TTC19 (Tetratricopeptide repeat protein 19, mitochondrial), Homo sapiens (entries 1 to 205 of 411)

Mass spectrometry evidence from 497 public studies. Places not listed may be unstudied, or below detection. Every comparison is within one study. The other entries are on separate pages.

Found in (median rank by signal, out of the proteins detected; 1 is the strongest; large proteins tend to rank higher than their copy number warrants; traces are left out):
- LNCaP AI cells; no. 1100 of 6700 (1 study)
- LS174T cells; no. 1000 of 6000 (1 study)
- KM12C cells; no. 1300 of 6800 (1 study)
- cervical squamous cell carcinoma cells; no. 1300 of 6300 (1 study)
- GSC456 glioblastoma stem cells; no. 1400 of 7000 (1 study)
- 293T cells; no. 1500 of 7600 (1 study)
- 293T cells (Homo sapiens with Severe acute respiratory syndrome coronavirus 2); no. 1500 of 7600 (1 study)
- TT cells; no. 1600 of 8100 (1 study)
- TEX cells; no. 1600 of 6800 (1 study)
- KM12L4a cells; no. 1400 of 5600 (1 study)
- proximal tubular epithelial cells; no. 1600 of 6400 (1 study)
- KM12SM cells; no. 1700 of 6700 (1 study)
- LS180 cells; no. 2200 of 11000 (1 study)
- 143B cells; no. 1400 of 4500 (1 study)
- colorectal cancer organoids; no. 1700 of 6200 (3 studies, 1300 to 1900)
- N/TERT-1 keratinocytes; no. 1800 of 6900 (1 study)
- OE33 cells; no. 1400 of 3700 (1 study)
- SNU-C5 cells (Homo sapiens with Escherichia coli); no. 2200 of 9100 (1 study)
- U251 cells; no. 1900 of 6600 (2 studies, 1800 to 2000)
- stem cell-derived islets; no. 1600 of 4700 (1 study)
- jejunal enteroids; no. 2000 of 6700 (1 study)
- SNU-C5 cells; no. 2200 of 8000 (1 study)
- soleus muscle; no. 1700 of 4700 (2 studies, 1200 to 2100)
- OPM-2 cells; no. 2200 of 8100 (1 study)
- HCT-15 cells; no. 1900 of 5900 (2 studies, 1700 to 2100)
- VCaP cells; no. 2000 of 6300 (2 studies, 1500 to 2400)
- KYSE-270 cells; no. 2300 of 8300 (1 study)
- mammary xenograft tumor (Homo sapiens with Mus musculus); no. 2300 of 8100 (1 study)
- differentiated neural progenitor cells; no. 2000 of 5900 (1 study)
- LP-1 cells; no. 2300 of 8100 (1 study)
- pluripotent stem cells; no. 2000 of 5600 (1 study)
- MCF7 and T47D cells; no. 2300 of 7400 (1 study)
- mobilized peripheral blood CD34+ cells; no. 2400 of 8300 (1 study)
- T-REx-293 cells; no. 2300 of 7100 (2 studies, 1500 to 3100)
- sperm; no. 2200 of 6800 (2 studies, 2100 to 2400)
- KM12 cells; no. 2000 of 5500 (2 studies, 970 to 3100)
- kidney tubular epithelial cells; no. 2700 of 9200 (1 study)
- KBM-7 cells; no. 2400 of 7500 (1 study)
- kidney; no. 2200 of 6400 (1 study)
- SU.86.86 cells; no. 2500 of 7900 (1 study)
- NB1 cells; no. 2600 of 8300 (2 studies, 1900 to 3300)
- Huh7 cells (Homo sapiens with Severe acute respiratory syndrome coronavirus 2); no. 2500 of 7600 (1 study)
- A549-hACE2 cells; no. 2400 of 6700 (1 study)
- valve interstitial cells; no. 2600 of 7600 (1 study)
- GP2d cells; no. 2300 of 6200 (1 study)
- colon organoids; no. 2200 of 5400 (2 studies, 1800 to 2600)
- Merkel cell carcinoma xenograft tumor (Homo sapiens with Mus musculus); no. 3100 of 11000 (1 study)
- placenta barrier model; no. 2500 of 7000 (1 study)
- iPSC-derived neural cells; no. 2800 of 8300 (1 study)
- LGG275 astrocytoma cells; no. 2200 of 5300 (1 study)
- MEL202 R625G-DEG cells; no. 2700 of 7900 (1 study)
- A549-hACE2 cells (Homo sapiens with Severe acute respiratory syndrome coronavirus 2); no. 2500 of 6700 (1 study)
- LNCaP cells; no. 2500 of 6300 (5 studies, 740 to 3400)
- OE19 cells; no. 1800 of 3200 (1 study)
- embryonic stem cells; no. 2600 of 7200 (5 studies, 2300 to 4500)
- U937 cells; no. 2600 of 6800 (2 studies, 2500 to 2600)
- cardiac organoids; no. 2000 of 3900 (1 study)
- Flp-In T-REx 293 cells; no. 2900 of 8300 (1 study)
- liver spheroids; no. 2500 of 5900 (1 study)
- intestinal epithelial cell monolayers; no. 2400 of 5500 (1 study)
- HT-1080 cells; no. 2900 of 8200 (3 studies, 1900 to 3300)
- iPSC-derived retinal pigment epithelium; no. 2800 of 7600 (1 study)
- HCT116 cells; no. 2500 of 6000 (21 studies, middle half 2400 to 3000)
- leukemic stem/progenitor cells; no. 2900 of 7800 (1 study)
- granulosa cells; no. 1900 of 3400 (1 study)
- A549-ACE2 cells; no. 2400 of 5300 (2 studies, 2100 to 2600)
- hepatocytes; no. 2200 of 4600 (2 studies, 1000 to 3400)
- induced neurons; no. 2900 of 7800 (2 studies, 2400 to 3400)
- Calu-3 cells (Homo sapiens with Severe acute respiratory syndrome coronavirus 2); no. 2800 of 7400 (3 studies, 2500 to 3900)
- prostate tumor orthograft (Homo sapiens with Mus musculus); no. 1700 of 2700 (1 study)
- NALM-6 cells; no. 3000 of 8100 (1 study)
- giant cell tumor of bone cells; no. 2800 of 7000 (1 study)
- U1 cells (Homo sapiens with Human immunodeficiency virus 1); no. 2700 of 6400 (1 study)
- testis; no. 2500 of 5700 (1 study)
- Calu-3 cells; no. 2900 of 7400 (2 studies, 2000 to 3800)
- HEK293 cells; no. 2800 of 7000 (33 studies, middle half 2500 to 3000)
- A549-ACE2 cells (Homo sapiens with Severe acute respiratory syndrome coronavirus 2); no. 2400 of 5200 (3 studies, 2400 to 3600)
- retinal pigment epithelium; no. 2900 of 7100 (1 study)
- glioblastoma cells; no. 3200 of 8700 (2 studies, 2400 to 4100)
- A549 cells (Homo sapiens with Influenza A virus); no. 3200 of 8600 (3 studies, 2400 to 3300)
- iPSC-derived astrocytes; no. 2700 of 6100 (2 studies, 1200 to 4300)
- enteroids; no. 2800 of 6300 (1 study)
- fibroblasts (Homo sapiens with Human betaherpesvirus 5); no. 2900 of 6900 (1 study)
- MCF-7 cells; no. 3000 of 7300 (12 studies, middle half 2800 to 3400)
- embryoid bodies; no. 3500 of 9500 (1 study)
- colon goblet cells; no. 2900 of 6800 (1 study)
- stem cell-derived cerebral organoids; no. 2700 of 5600 (1 study)
- WM239A cells; no. 3000 of 7200 (1 study)
- SK-MEL-28 cells; no. 3700 of 11000 (1 study)
- lung adenocarcinoma cells; no. 3000 of 7100 (2 studies, 3000 to 3100)
- A549 cells (Homo sapiens with Severe acute respiratory syndrome coronavirus 2); no. 2800 of 6000 (2 studies, 2600 to 3000)
- iPSC-derived cardiomyocytes; no. 2900 of 6400 (4 studies, 2500 to 3300)
- transplanted colon organoids; no. 2500 of 4700 (1 study)
- left ventricle; no. 3000 of 6700 (2 studies, 2300 to 3600)
- jejunal enterocytes; no. 2900 of 6200 (1 study)
- colorectal adenoma; no. 2600 of 5200 (2 studies, 2300 to 2900)
- lung microvascular endothelial cells; no. 2500 of 4600 (1 study)
- iPSC-derived neuronal cells; no. 3200 of 7600 (1 study)
- A549 cells; no. 3100 of 7200 (19 studies, middle half 2800 to 3700)
- DLD-1 cells; no. 3000 of 6600 (5 studies, 2200 to 3300)
- 1321N1 cells; no. 3900 of 11000 (1 study)
- LM2 cells; no. 3200 of 7400 (1 study)
- RKO cells; no. 3100 of 7000 (5 studies, 2800 to 4700)
- neural stem cells; no. 3400 of 8400 (2 studies, 2900 to 3900)
- PNT1A cells; no. 2700 of 5300 (1 study)
- pancreatic cancer cells; no. 3200 of 7000 (2 studies, 2900 to 3400)
- glioblastoma primary cells; no. 2100 of 3200 (1 study)
- HAP1 cells; no. 3200 of 7100 (10 studies, middle half 2900 to 3300)
- pancreatic duct-like organoids; no. 2500 of 4200 (1 study)
- BT-474 cells; no. 3000 of 6100 (3 studies, 57 to 3600)
- A549-ACE2 cells (Homo sapiens with Severe acute respiratory syndrome-related coronavirus); no. 2600 of 4800 (1 study)
- nasal mucosa; no. 2400 of 4000 (1 study)
- prefrontal cortex; no. 3600 of 8500 (1 study)
- BE(2)-C cells; no. 2800 of 5400 (2 studies, 2400 to 3300)
- HEK293A cells; no. 2600 of 4400 (1 study)
- LUHMES cells; no. 2700 of 4700 (2 studies, 1700 to 3700)
- T47D cells; no. 3200 of 6900 (1 study)
- ABC-1 cells; no. 2300 of 3300 (1 study)
- interventricular septum; no. 2900 of 5400 (1 study)
- skin tumor; no. 3200 of 6500 (1 study)
- iPSC-derived cardiomyocyte differentiation culture; no. 2600 of 4400 (1 study)
- HEK293T cells; no. 3200 of 6400 (24 studies, middle half 2500 to 3700)
- HPAC cells; no. 2600 of 4300 (2 studies, 1700 to 3500)
- WaGa cells (Homo sapiens with Merkel cell polyomavirus); no. 2500 of 4000 (1 study)
- OV231 cells; no. 3400 of 7200 (1 study)
- SW480 cells; no. 3500 of 7400 (6 studies, 2800 to 4700)
- Caco-2 cells (Homo sapiens with Severe acute respiratory syndrome coronavirus 2); no. 3500 of 7400 (1 study)
- LS1034 cells; no. 3600 of 7900 (1 study)
- Ishikawa cells; no. 3300 of 6800 (1 study)
- skin-derived mast cells; no. 2600 of 4100 (1 study)
- EA.hy926 cells; no. 3600 of 7900 (2 studies, 2900 to 4300)
- iPSC-derived cardiac cells; no. 3400 of 6800 (1 study)
- colorectal tumor; no. 3600 of 8000 (2 studies, 2200 to 5100)
- COR-L24 cells; no. 3800 of 8500 (1 study)
- cancer cell lines; no. 3400 of 6900 (2 studies, 3200 to 3600)
- glioma stem cells; no. 3800 of 8500 (2 studies, 3700 to 3900)
- myotubes; no. 2900 of 4800 (1 study)
- HLE-B3 cells; no. 2800 of 4600 (1 study)
- MDA-MB-231 cells; no. 3500 of 7000 (9 studies, middle half 2900 to 3700)
- H441 cells; no. 3600 of 7700 (2 studies, 3000 to 4300)
- cortical organoids; no. 3200 of 6100 (1 study)
- lymphoma cell lines; no. 4000 of 9100 (1 study)
- RC-K8 cells; no. 3700 of 7800 (1 study)
- T-ALL cells; no. 3600 of 7500 (1 study)
- MKL-1 cells (Homo sapiens with Merkel cell polyomavirus); no. 2600 of 3900 (1 study)
- 22Rv1 cells; no. 3200 of 6000 (5 studies, 1600 to 4000)
- jejunal mucosa; no. 3400 of 6400 (1 study)
- iPSC-derived neurons; no. 3500 of 6800 (4 studies, 3000 to 4200)
- HEK293T cells (Homo sapiens with Severe acute respiratory syndrome coronavirus 2); no. 3100 of 5200 (1 study)
- myocardium; no. 3300 of 6000 (1 study)
- GAMG cells; no. 3500 of 7000 (2 studies, 2700 to 4300)
- midbrain organoids; no. 3400 of 6300 (1 study)
- CD4+ T cells; no. 3700 of 7700 (2 studies, 2500 to 5000)
- Jurkat cells; no. 3600 of 7100 (10 studies, middle half 3200 to 3800)
- colon cancer cells; no. 3300 of 6100 (1 study)
- naive pluripotent stem cells; no. 2800 of 4300 (1 study)
- HaCaT cells; no. 4100 of 9000 (2 studies, 3900 to 4200)
- pancreatic neuroendocrine neoplasm; no. 3600 of 7000 (1 study)
- T24 cells; no. 3800 of 7700 (2 studies, 2700 to 4900)
- DKFZ-BT66 cells; no. 3300 of 5700 (1 study)
- pericytes; no. 3500 of 6500 (1 study)
- astrocytes (Homo sapiens with Severe acute respiratory syndrome coronavirus 2); no. 3200 of 5600 (1 study)
- ARPE-19 cells; no. 3900 of 8300 (1 study)
- MCF10A cells; no. 3700 of 7300 (4 studies, 3500 to 4500)
- astrocytes (Homo sapiens with Human immunodeficiency virus 1 with Severe acute respiratory syndrome coronavirus 2); no. 3300 of 5600 (1 study)
- BT-20 cells; no. 3900 of 8100 (1 study)
- Ewing sarcoma xenograft tumors (Homo sapiens with Mus musculus); no. 3300 of 5600 (1 study)
- fibroblasts; no. 3700 of 7200 (2 studies, 2700 to 4800)
- Hep3B2.1-7 cells; no. 3600 of 6600 (1 study)
- MIA PaCa-2 cells; no. 3600 of 6800 (5 studies, 2200 to 4600)
- HL-60 cells; no. 3200 of 5300 (3 studies, 2300 to 3600)
- NCI-H660 cells; no. 4300 of 9500 (1 study)
- pericytes (Homo sapiens with Severe acute respiratory syndrome coronavirus 2); no. 3600 of 6500 (1 study)
- pericytes (Homo sapiens with Human immunodeficiency virus 1 with Severe acute respiratory syndrome coronavirus 2); no. 3600 of 6500 (1 study)
- colon; no. 3300 of 5600 (2 studies, 2900 to 3800)
- intestinal organoid monolayers (Homo sapiens with microbial community); no. 3500 of 6300 (1 study)
- Caco-2 cells; no. 3800 of 7100 (2 studies, 3400 to 4200)
- hTERT RPE-1 cells; no. 3900 of 7800 (2 studies, 3900 to 4000)
- lung; no. 4400 of 9800 (2 studies, 3400 to 5400)
- astrocytes; no. 3300 of 5600 (1 study)
- AML cells; no. 3400 of 5800 (2 studies, 3000 to 3800)
- A549 cells (Homo sapiens with Human adenovirus C serotype 5); no. 3400 of 5600 (1 study)
- craniopharyngioma; no. 3300 of 5300 (1 study)
- iPSC-derived midbrain dopaminergic neurons; no. 3700 of 6800 (2 studies, 3400 to 4000)
- EGI-1 cells; no. 3400 of 5800 (1 study)
- iPSC-derived dopaminergic neurons; no. 4200 of 8800 (1 study)
- liver; no. 3300 of 5300 (5 studies, 2800 to 3800)
- PANC-1 cells; no. 4100 of 8200 (2 studies, 3900 to 4300)
- BT-549 cells; no. 3900 of 7200 (2 studies, 3800 to 3900)
- neural progenitor cells; no. 3900 of 7300 (3 studies, 2700 to 4400)
- T cells; no. 3400 of 5400 (1 study)
- hESC-derived organoids; no. 3900 of 7200 (1 study)
- patient-derived tumoroids; no. 3700 of 6600 (1 study)
- monocyte-derived macrophages; no. 3500 of 5900 (3 studies, 2100 to 3800)
- CD34+ hematopoietic stem/progenitor cells; no. 3900 of 7000 (1 study)
- SK-MEL-2 cells; no. 3700 of 6600 (1 study)
- induced pluripotent stem cells; no. 4100 of 7800 (11 studies, middle half 3700 to 4400)
- cultured cancer cells; no. 4200 of 8300 (1 study)
- K562 cells; no. 3900 of 7100 (13 studies, middle half 3000 to 4200)
- A673 cells; no. 3700 of 6300 (1 study)
- prostate cancer cells; no. 4600 of 9600 (1 study)
- QBI-293 cells; no. 3900 of 7000 (1 study)
- HepG2 cells; no. 4100 of 7800 (11 studies, middle half 2800 to 4500)
- synovial membrane; no. 3900 of 7000 (1 study)
- substantia nigra; no. 3400 of 5200 (1 study)